Title: At4g32790 Exostosin family protein, Arabidopsis thaliana [O65522]

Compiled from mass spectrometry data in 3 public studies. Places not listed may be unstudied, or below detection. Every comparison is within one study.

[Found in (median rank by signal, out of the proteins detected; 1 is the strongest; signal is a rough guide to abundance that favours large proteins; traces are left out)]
  whole plant | #7000 of 10000 (1 study)

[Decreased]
  seeds of Arabidopsis thaliana accession Cvi-0 | imbibed (48 h) vs after-ripened seeds, monosomal fraction | 2.9× (n=3)
  Arabidopsis thaliana plants | nitrogen starvation vs control with nitrogen, in atg8 nine-gene mutant | 3.3× (n=4)